## RPL27A Large ribosomal subunit protein uL15 in Felis catus

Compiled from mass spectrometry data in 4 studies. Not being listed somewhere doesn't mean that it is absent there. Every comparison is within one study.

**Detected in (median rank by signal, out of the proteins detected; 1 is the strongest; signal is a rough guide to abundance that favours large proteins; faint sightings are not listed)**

connective tissue [rank 120 of 1800 (1 study)]
skeletal muscle [rank 250 of 2100 (1 study)]
adipose tissue [rank 130 of 350 (1 study)]
oocytes [rank 400 of 3200 (1 study)]
blood serum [rank 420 of 1600 (1 study)]
renal cortex [rank 1500 of 2600 (1 study)]
renal medulla [rank 1400 of 2400 (1 study)]